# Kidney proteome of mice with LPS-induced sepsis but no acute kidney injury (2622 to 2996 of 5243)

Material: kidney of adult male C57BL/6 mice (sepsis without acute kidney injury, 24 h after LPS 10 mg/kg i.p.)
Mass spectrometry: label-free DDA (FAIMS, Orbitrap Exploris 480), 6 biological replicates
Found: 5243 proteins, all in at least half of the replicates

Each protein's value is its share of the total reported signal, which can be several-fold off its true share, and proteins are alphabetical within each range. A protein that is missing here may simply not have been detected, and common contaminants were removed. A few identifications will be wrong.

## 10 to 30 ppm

Aak1
Abca3
Abhd2
Abhd3
Acbd3
Acbd5
Actr10
Adprh
Adprs
Adss1
Afg3l1
Afmid
Aga
Agfg2
Ago1
Aip
Aldoc
Alyref
Ank2
Ap1s1
Apip
Apob
Aprt
Arhgap17
Arhgap18
Arhgap5
Arih1
Arpin
Arrb1
Atl2
Atp11c
Atpaf1
Atpaf2
Atxn10
Babam1
Bola2
Bola3
Btd
C8a
Ca5b
Cab39l
Cadm4
Camk2g
Carhsp1
Cars1
Casp6
Casr
Cbx1
Cd151
Cherp
Chid1
Chmp2a
Chuk
Ciapin1
Ckap5
Clasp1
Clcc1
Cog3
Commd3
Comtd1
Cops8
Coq3
Cox7a2l
Cpq
Cpsf1
Cpsf3
Cpsf6
Crkl
Crym
Cst3
Cstf2
Ctbp2
Ctbs
Ctps2
Cutc
Cyfip2
D2hgdh
Dbn1
Dcaf8
Ddo
Denr
Dhcr24
Dhcr7
Dhdh
Dhodh
Diaph1
Dkc1
Dmd
Dnajc7
Dnph1
Dpysl3
Drg2
Dtnb
Dync1li2
Edc4
Eif1a
Eif3k
Elp2
Emc7
Enpp4
Epn3
Erc1
Ero1a
Fads1
Fam98a
Far1
Fbxo22
Fcgrt
Fcsk
Fen1
Fip1l1
Fmr1
Fn3k
Fn3krp
Fnbp1l
G6pc1
Galt
Gamt
Gatb
Ggps1
Git2
Glb1l
Glrx5
Gltp
Gm11992
Gmppb
Gne
Gng5
Gnl1
Gnpat
Gorasp2
Gpt
Grsf1
Gtf2h2
Gucy1b1
Hacd2
Hars2
Hax1
Hccs
Hdac2
Hdhd5
Herc4
Hnmt
Hnrnpdl
Hsbp1
Htatsf1
Htra2
Igbp1
Ik
Ilvbl
Impa2
Inpp1
Inpp5f
Itsn2
Kank2
Kank3
Kcnj16
Kdm1a
Lamtor2
Larp1
Lcat
Limd1
Lipa
Lman2l
Lrrc40
Lrrc8d
Lrrfip1
Lsm6
Lsm8
Mapk14
Me2
Mgll
Mmab
Mms19
Mpdu1
Mrpl18
Mrpl28
Mrpl40
Mrpl44
Mrpl47
Mrps11
Mrps17
Mrps24
Mrps28
Mrps34
Mtfp1
Mtfr1l
Mtres1
Naa10
Nagk
Nck1
Ndel1
Ndufaf3
Nebl
Nhlrc2
Nif3l1
Nisch
Nmi
Nop58
Nploc4
Nrdc
Nudt2
Nudt8
Nup133
Nup214
Nup62
Opa3
Osbpl1a
P01646 Ig kappa chain V-V region HP 123E6
P01746 Ig heavy chain V region 93G7
P18525 Ig heavy chain V region 5-84
P4ha1
Pabpn1
Pafah1b3
Paip1
Parp9
Pbld2
Pdcd5
Pde12
Pde4c
Pdlim2
Pdlim7
Pdpr
Pex11a
Pex14
Pfdn5
Phactr4
Pin1
Pkd2
Plbd2
Plcb1
Plcg2
Plekhg3
Plin4
Plpp3
Pnkp
Pnpla6
Ppil1
Ppm1g
Ppme1
Ppp4r3a
Ppt1
Prkaa2
Prkra
Prpf31
Prrc2c
Psip1
Psmb8
Ptgs1
Ptpmt1
Ptrh2
Pum1
Pus1
Pycr2
Rab22a
Rab32
Rab3gap1
Rabgap1
Rad21
Rae1
Rap1gap
Rbm15
Rbm25
Rbpms
Rdh10
Reep6
Rer1
Rnf181
RO60
Romo1
Rpl19
Rpl6
Rpl8
Rprd1b
Rps27l
S100a11
S100a4
Sar1a
Sars2
Sart1
Sccpdh
Sclt1
Selenoo
Sema4b
Serpina6
Serping1
Sf3a2
Sh3bgrl2
Sh3gl1
Shroom3
Sigirr
Sirt3
Sirt5
Skic8
Slc16a1
Slc1a1
Slc22a13
Slc22a7
Slc27a4
Slc29a1
Slc2a1
Slc30a9
Slc44a2
Slc51b
Slc5a9
Slc6a6
Slc7a7
Slc7a8
Slco1a6
Slfn5
Slmap
Smarca4
Snrpc
Snrpd1
Snta1
Snw1
Snx18
Snx29
Snx8
Sptlc1
Srprb
Ssrp1
Stim1
Stmn2
Stom
Stub1
Stx12
Synpo2
Synrg
Tacc2
Tars2
Tbc1d1
Tbc1d10a
Tbcd
Tbcel
Tbl1x
Tcerg1
Tex2
Tgfbi
Tgoln1
Thap4
Thnsl1
Tmed3
Tmem11
Tmem254
Tor1aip2
Trim56
Trmt112
Tsg101
Tsn
Tspo
U2surp
Uap1
Ubac2
Ubap2l
Ube2i
Ube2r2
Ube2z
Ublcp1
Uchl1
Uck1
Ufc1
Upp1
Usp4
Vps13c
Vps33b
Vps4a
Vps4b
Wars2
Washc2
Wbp2
Wdfy3
Wdr48
Wdr5
Zbtb8os